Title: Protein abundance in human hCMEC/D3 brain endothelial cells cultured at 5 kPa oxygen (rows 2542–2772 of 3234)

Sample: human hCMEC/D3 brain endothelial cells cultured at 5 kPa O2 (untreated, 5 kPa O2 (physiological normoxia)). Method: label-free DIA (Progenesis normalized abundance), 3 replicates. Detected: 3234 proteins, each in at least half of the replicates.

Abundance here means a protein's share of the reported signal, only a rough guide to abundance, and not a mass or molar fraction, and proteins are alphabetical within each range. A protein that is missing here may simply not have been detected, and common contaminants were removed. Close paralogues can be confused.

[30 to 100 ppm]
* CCDC6
* CEP97
* CISD1
* CORO7
* CTTNBP2
* DENND2A
* EPB41L1
* FGGY
* IGBP1
* KIF5A
* KLHL2
* MRPS35
* NCK1
* PDIA5
* POLR2A
* PRR5L
* RAB3GAP1
* SAR1B
* SFI1
* SMAP
* SMARCD2
* SMS
* SNRPE
* TBCE
* TOP1MT
* USP25
* WTAP

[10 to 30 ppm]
* A0A0A0MRR4 RRM domain-containing protein
* ACAA1
* ACSS2
* ADA
* AHNAK
* AKAP13
* AKAP4
* ALDOC
* ANK1
* ANKRD20A4P
* ANKRD30A
* ANKRD36C
* AP1G1
* ARAP1
* ARMC8
* ASXL1
* ATP1A4
* ATP6V1H
* BECN2
* BICD2
* BRWD1
* BTBD8
* CALCOCO1
* CARS1
* CCDC125
* CCDC136
* CD81
* CDIPT
* CELSR1
* CFAP69
* CFTR
* CHD9
* CHP1
* CLPTM1L
* COL11A2
* COL4A4
* COPZ1
* CPNE9
* CRYBG2
* CSNK1A1
* CTPS2
* DDX27
* DLG1
* DMD
* DNAI1
* DNAJC8
* DNM1L
* DOCK4
* DPY19L1
* DSG2
* EDEM3
* EGFL6
* EIF1
* EIF3J
* EPHA6
* EPHX1
* EPN3
* EXOSC8
* FAF1
* FAM50A
* FGFR1
* FHL1
* FKBP15
* FKBP1A
* FKBP2
* FNTA
* FPGS
* FYN
* GINM1
* GIPC1
* GNAL
* GNAT3
* GPRIN3
* GRIN2A
* GSK3B
* H2BC20P/H2BC19P
* HAUS6
* HCCS
* HEATR4
* HLTF
* IFIH1
* IFNGR1
* IK
* INF2
* ISG20
* KGD4
* KIF13B
* KIF1A
* KIRREL1
* LIN28A
* LIPA
* LOX
* LOXL1
* LYSMD3
* LZTFL1
* MAF1
* MAGED2
* MAGOH/MAGOHB
* MAK16
* MAP1S
* MAP4K5
* MBOAT7
* MCCC1
* MCCC2
* MCF2L
* MIA3
* MICAL3
* MMUT
* MTCH1
* MYO1A
* MYO1F
* NBN
* NDUFB4
* NIT2
* NOP9
* NOSIP
* NPR3
* NQO2
* NRDC
* NT5C2
* NUP153
* NUP35
* ODAD2
* OSBPL8
* PAF1
* PCDH17
* PEPD
* PHIP
* PHLDB2
* PIH1D1
* PIK3C3
* PIK3CB
* PKLR
* PKN2
* PLCG1
* PLEKHA5
* PLXNC1
* POFUT1
* PPAT
* PPIE
* PPP1R3A
* PPP5C
* PRKCA
* PRMT5
* PROSER2
* PRRC2B
* PSMB9
* PTCD3
* PTPRC
* QKI
* RAB30
* RAB37
* RAB4A
* RAB5A
* RABEP1
* RAP1GDS1
* RIOX1
* RNASEH2C
* RP1
* RPL28
* RPL38
* RPRD1A
* RRAGA
* RRAS2
* RTN1
* S100A6
* SARAF
* SATL1
* SEH1L
* SLA2
* SMARCC1
* SNRPB2
* SNU13
* SNX6
* SORL1
* SRR
* STK31
* STX5
* STX6
* SUGT1
* SVIL
* TAF6
* TBC1D4
* TET2
* TEX10
* THOC1
* TKFC
* TM9SF3
* TMEFF1
* TMEM109
* TRAM1
* TRIM26
* TSEN15
* TSHZ1
* TXNDC12
* UBE2O
* UBR3
* UBXN11
* VRK1
* WASHC2A
* WDR12
* WDR36
* XPOT
* YARS2